VIT_11s0016g02170 CAF1C_H4-bd domain-containing protein in Vitis vinifera

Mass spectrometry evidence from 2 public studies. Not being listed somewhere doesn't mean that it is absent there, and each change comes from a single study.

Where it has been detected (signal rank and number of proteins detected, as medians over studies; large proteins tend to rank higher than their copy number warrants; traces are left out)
* leaf petiole (Vitis vinifera with Grapevine red blotch virus) [#1700 of 4000 (1 study)]
* leaf petiole [#1700 of 3900 (1 study)]

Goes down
* berry mesocarp of Niagara Rosada grapevine; veraison vs pre-veraison: 3.5× (n=3)
* berry mesocarp of Niagara Rosada grapevine; post-veraison vs pre-veraison: 6.8× (n=3)
* berry mesocarp of Niagara Rosada grapevine; post-veraison vs veraison: 1.6× (n=3)